**aly-3, FoP_duplication domain-containing protein in Caenorhabditis elegans**

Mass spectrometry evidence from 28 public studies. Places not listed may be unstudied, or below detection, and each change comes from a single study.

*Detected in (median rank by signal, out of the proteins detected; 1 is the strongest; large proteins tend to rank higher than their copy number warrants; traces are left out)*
- gonad	rank 390 of 2500 (1 study)
- whole body	rank 910 of 4900 (6 studies, 670 to 1800)
- whole animal	rank 950 of 4700 (4 studies, 570 to 1300)
- whole organism	rank 960 of 3800 (7 studies, 320 to 1700)
- young adult	rank 1200 of 5200 (2 studies, 760 to 1700)
- intestine	rank 870 of 2100 (1 study)
- whole worm	rank 790 of 1400 (1 study)
- L4 larva	rank 890 of 1700 (1 study)
- larva	rank 1300 of 3300 (1 study)
- adult worm	rank 1100 of 2100 (1 study)
- dauer larva	rank 1700 of 3100 (1 study)

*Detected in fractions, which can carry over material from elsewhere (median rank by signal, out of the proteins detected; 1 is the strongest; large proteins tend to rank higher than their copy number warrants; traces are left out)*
- whole-animal lysate, soluble fraction	rank 1100 of 4000 (1 study)
- whole animal, insoluble fraction	rank 1100 of 3900 (1 study)

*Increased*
- adult day 10 vs adult day 5 — single whole adult Caenorhabditis elegans worms — 1.6-fold (n=10)
- UV-B (60 mJ/cm2, 6 h) vs mock treatment — whole L1 larvae of Caenorhabditis elegans (wild type N2) — 1.5-fold (n=5)
- added Sip1 vs no added chaperone — insoluble fraction of lysate from non-synchronized hsp-17 deletion Caenorhabditis elegans heated at 37 °C — 2.8-fold (n=4)

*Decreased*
- adult day 10 vs adult day 1 — single whole adult Caenorhabditis elegans worms — 1.5-fold (n=10)
- adult day 5 vs adult day 1 — single whole adult Caenorhabditis elegans worms — 2.6-fold (n=11)
- day 6 vs day 0, wild type — insoluble protein aggregates from Caenorhabditis elegans — 1.9-fold (n=3)

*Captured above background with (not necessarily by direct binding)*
- unmodified C RNA bait vs beads only — streptavidin bead pull-downs from gravid adult Caenorhabditis elegans lysate — quantified only in unmodified C (n=3)
- Sip1 pull-down vs pre-immune serum control, at 20 °C — antiserum co-immunoprecipitations from lysate of mixed-stage Caenorhabditis elegans worms — 2.1-fold (n=3)
- UV-crosslinked vs non-crosslinked oligo(dT) capture, wild type — oligo(dT) pull-downs from young adult wild-type Caenorhabditis elegans worms — 15-fold (n=2)
- RPB-9::OLLAS pull-down vs wild-type N2 control pull-down — anti-OLLAS pull-downs from young adult Caenorhabditis elegans — 2.9-fold (n=4, technical repeats)

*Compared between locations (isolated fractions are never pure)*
- gonad vs intestine, single-worm tissue — Caenorhabditis elegans — 2.7-fold higher (n=6)
- gonad vs intestine, tissue pooled from five worms — Caenorhabditis elegans — 1.9-fold higher (n=4)
- gonad vs intestine — Caenorhabditis elegans — 3.6-fold higher (n=3)